**Os01g0367100 protein (B1642C07.56), Oryza sativa**

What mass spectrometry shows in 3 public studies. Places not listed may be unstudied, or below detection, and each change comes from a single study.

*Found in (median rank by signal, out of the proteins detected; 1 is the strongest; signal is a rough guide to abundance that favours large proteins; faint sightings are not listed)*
leaf [#1200 of 8200 (2 studies, 1100 to 1400)]
seedling [#1400 of 4200 (1 study)]

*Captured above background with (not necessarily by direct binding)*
pull-down from GPX1-overexpressing line vs wild type [pull-downs from native extracts of 2-week-old rice seedlings]: 4.6× (n=3)